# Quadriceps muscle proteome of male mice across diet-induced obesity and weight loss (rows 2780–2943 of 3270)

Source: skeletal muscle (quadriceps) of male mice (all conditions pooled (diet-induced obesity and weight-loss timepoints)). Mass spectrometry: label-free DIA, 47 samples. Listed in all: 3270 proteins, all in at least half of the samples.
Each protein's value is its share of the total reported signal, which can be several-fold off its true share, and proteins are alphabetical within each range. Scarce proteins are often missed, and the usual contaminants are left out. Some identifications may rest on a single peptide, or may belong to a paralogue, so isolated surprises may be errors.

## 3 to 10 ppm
* ATP-dependent translocase ABCB1 (Abcb1b/Abcb1a)
* Actin-binding LIM protein 1 (Ablim1)
* Acyl-CoA dehydrogenase family member 11 (Acad11)
* Adipocyte enhancer-binding protein 1 (Aebp1)
* AH receptor-interacting protein (Aip)
* Ankyrin repeat and LEM domain-containing protein 2 (Ankle2)
* Armadillo repeat-containing protein 8 (Armc8)
* Carbonic anhydrase 4 (Ca4)
* Mitochondrial potassium channel (Ccdc51)
* Coiled-coil domain-containing protein 90B, mitochondrial (Ccdc90b)
* Gastrin/cholecystokinin type B receptor (Cckbr)
* CDK5 regulatory subunit-associated protein 3 (Cdk5rap3)
* Small ribosomal subunit protein mS37 (Chchd1)
* Chloride channel CLIC-like protein 1 (Clcc1)
* Collagen alpha-1(II) chain (Col2a1)
* Lysosomal protective protein (Ctsa)
* Uncharacterized protein C6orf47 homolog (D17h6s53e)
* Diacylglycerol kinase zeta (Dgkz)
* DnaJ homolog subfamily C member 10 (Dnajc10)
* Nondiscriminating glutamyl-tRNA synthetase EARS2, mitochondrial (Ears2)
* 3-beta-hydroxysteroid-Delta(8),Delta(7)-isomerase (Ebp)
* Epidermal growth factor receptor (Egfr)
* EMILIN-2 (Emilin2)
* Epidermal growth factor receptor substrate 15-like 1 (Eps15l1)
* Coagulation factor XII (F12)
* Constitutive coactivator of PPAR-gamma-like protein 1 (FAM120A)
* Protein FAM98B (Fam98b)
* Filamin-A-interacting protein 1 (Filip1)
* Far upstream element-binding protein 1 (Fubp1)
* Galactose-1-phosphate uridylyltransferase (Galt)
* Guanylate-binding protein 3 (Gbp3)
* Glutamate--cysteine ligase catalytic subunit (Gclc)
* PDZ domain-containing protein GIPC1 (Gipc1)
* N-acetylglucosamine-6-sulfatase (Gns)
* Golgin subfamily A member 4 (Golga4)
* H-2 class I histocompatibility antigen, Q10 alpha chain (H2-Q10)
* Host cell factor 1 (Hcfc1)
* Isopentenyl-diphosphate Delta-isomerase 1 (Idi1)
* Inhibitor of carbonic anhydrase (Inhca)
* Protein inscuteable homolog (Insc)
* Immunity-related GTPase family Q protein (Irgq)
* Kinesin light chain 1 (Klc1)
* Galectin-9 (Lgals9)
* LIM domain-containing protein 1 (Limd1)
* Lymphocyte-specific protein 1 (Lsp1)
* Luc7-like protein 3 (Luc7l3)
* LysM and putative peptidoglycan-binding domain-containing protein 1 (Lysmd1)
* Serine/threonine-protein kinase MARK2 (Mark2)
* Myoferlin (Myof)
* NAD kinase 2, mitochondrial (Nadk2)
* Neuralized-like protein 2 (Neurl2)
* Na(+)/H(+) exchange regulatory cofactor NHE-RF2 (Nherf2)
* NHL repeat-containing protein 2 (Nhlrc2)
* Nuclear ubiquitous casein and cyclin-dependent kinase substrate 1 (Nucks1)
* Nucleoporin NUP35 (Nup35)
* Nuclear pore complex protein Nup93 (Nup93)
* Phosphofurin acidic cluster sorting protein 2 (Pacs2)
* PCI domain-containing protein 2 (Pcid2)
* Phosphoenolpyruvate carboxykinase, cytosolic [GTP] (Pck1)
* Peroxisomal biogenesis factor 19 (Pex19)
* Phosphatidylinositol 4-kinase type 2-alpha (Pi4k2a)
* GPI-anchor transamidase component PIGS (Pigs)
* Putative phospholipase B-like 2 (Plbd2)
* Perilipin-5 (Plin5)
* Myelin proteolipid protein (Plp1)
* Patatin-like phospholipase domain-containing protein 2 (Pnpla2)
* Podocalyxin (Podxl)
* cGMP-dependent protein kinase 1 (Prkg1)
* Protein PRRC1 (Prrc1)
* Sulfhydryl oxidase 1 (Qsox1)
* Rab11 family-interacting protein 5 (Rab11fip5)
* Reticulophagy regulator 1 (Retreg1)
* Transforming protein RhoA (Rhoa)
* Rho-related GTP-binding protein RhoQ (Rhoq)
* Ribonuclease T2-A (Rnaset2a/Rnaset2b)
* Acyl-CoA desaturase 1 (Scd1)
* Sec1 family domain-containing protein 1 (Scfd1)
* Selenocysteine lyase (Scly)
* Nucleoporin SEH1 (Seh1l)
* Selenoprotein K (Selenok)
* Splicing factor 3A subunit 1 (Sf3a1)
* Serine hydroxymethyltransferase, cytosolic (Shmt1)
* Long-chain fatty acid transport protein 3 (Slc27a3)
* Vacuolar-sorting protein SNF8 (Snf8)
* Transcription elongation factor SPT5 (Supt5h)
* Tax1-binding protein 3 (Tax1bp3)
* Transducin beta-like protein 2 (Tbl2)
* Transmembrane protein 186 (Tmem186)
* Transmembrane protein 87A (Tmem87a)
* Trophoblast glycoprotein-like (Tpbgl)
* Trafficking protein particle complex subunit 6B (Trappc6b)
* Ubiquinol-cytochrome c reductase complex assembly factor 5 (Uqcc5)
* Vesicle-associated membrane protein 1 (Vamp1)
* Vasodilator-stimulated phosphoprotein (Vasp)
* Vacuolar protein sorting-associated protein 45 (Vps45)
* NEDD4-like E3 ubiquitin-protein ligase WWP1 (Wwp1)
* BUB3-interacting and GLEBS motif-containing protein ZNF207 (Znf207)

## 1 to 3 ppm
* A-kinase anchor protein 12 (Akap12)
* AP-3 complex subunit mu-1 (Ap3m1)
* ADP-ribosylation factor-like protein 2 (Arl2)
* Armadillo repeat-containing protein 6 (Armc6)
* Ankyrin repeat and SOCS box protein 10 (Asb10)
* BRCA2 and CDKN1A-interacting protein (Bccip)
* Cholinesterase (Bche)
* Lys-63-specific deubiquitinase BRCC36 (Brcc3)
* Calcium-regulated heat stable protein 1 (Carhsp1)
* Coiled-coil domain-containing protein 127 (Ccdc127)
* Bifunctional coenzyme A synthase (Coasy)
* Procollagen galactosyltransferase 1 (Colgalt1)
* Coatomer subunit zeta-2 (Copz2)
* Cytochrome b-245 chaperone 1 (Cybc1)
* DENN domain-containing protein 4C (Dennd4c)
* Dehydrogenase/reductase SDR family member 1 (Dhrs1)
* DnaJ homolog subfamily C member 8 (Dnajc8)
* Exocyst complex component 1 (Exoc1)
* Fumarylacetoacetase (Fah)
* Protein FAM234A (Fam234a)
* Fibulin-5 (Fbln5)
* Mannose-1-phosphate guanylyltransferase catalytic subunit beta (Gmppb)
* Dihydroxyacetone phosphate acyltransferase (Gnpat)
* Glucosamine 6-phosphate N-acetyltransferase (Gnpnat1)
* Glutathione S-transferase theta-3 (Gstt3)
* Probable E3 ubiquitin-protein ligase HERC4 (Herc4)
* Serine protease HTRA1 (Htra1)
* Inositol monophosphatase 2 (Impa2)
* Iron-sulfur cluster assembly enzyme ISCU (Iscu)
* Jupiter microtubule associated homolog 2 (Jpt2)
* Dolichyl-diphosphooligosaccharide--protein glycosyltransferase subunit KCP2 (Krtcap2)
* Protein KTI12 homolog (Kti12)
* Prolow-density lipoprotein receptor-related protein 1 (Lrp1)
* Protein mago nashi homolog (Magoh/Magohb)
* MAP/microtubule affinity-regulating kinase 3 (Mark3)
* Methionine--tRNA ligase, mitochondrial (Mars2)
* Molybdopterin synthase sulfur carrier subunit (Mocs2)
* Serine/threonine-protein kinase mTOR (Mtor)
* Nardilysin (Nrdc)
* RNA cytosine C(5)-methyltransferase NSUN2 (Nsun2)
* Nuclear pore complex protein Nup98-Nup96 (Nup98)
* Purkinje cell protein 4-like protein 1 (Pcp4l1)
* 85/88 kDa calcium-independent phospholipase A2 (Pla2g6)
* 1-phosphatidylinositol 4,5-bisphosphate phosphodiesterase beta-3 (Plcb3)
* 1-phosphatidylinositol 4,5-bisphosphate phosphodiesterase gamma-1 (Plcg1)
* Pre-mRNA-processing-splicing factor 8 (Prpf8)
* Proteasome inhibitor PI31 subunit (Psmf1)
* Phosphatidylserine synthase 2 (Ptdss2)
* E3 SUMO-protein ligase RanBP2 (Ranbp2)
* Ras-interacting protein 1 (Rasip1)
* RNA-binding protein 25 (Rbm25)
* RNA-binding protein 42 (Rbm42)
* Retinol dehydrogenase 13 (Rdh13)
* Ribosomal protein S6 kinase beta-1 (Rps6kb1)
* Protein S100-A9 (S100a9)
* Sickle tail protein (Skt)
* Small acidic protein (Smap)
* SNARE-associated protein Snapin (Snapin)
* U5 small nuclear ribonucleoprotein 200 kDa helicase (Snrnp200)
* U2 small nuclear ribonucleoprotein A' (Snrpa1)
* Striatin-interacting protein 1 (Strip1)
* Transmembrane protein 160 (Tmem160)
* Transmembrane protein 41B (Tmem41b)
* Triple functional domain protein (Trio)
* Ubiquitin-protein ligase E3B (Ube3b)
* Ubiquitin carboxyl-terminal hydrolase 10 (Usp10)
* Zinc finger CCCH domain-containing protein 15 (Zc3h15)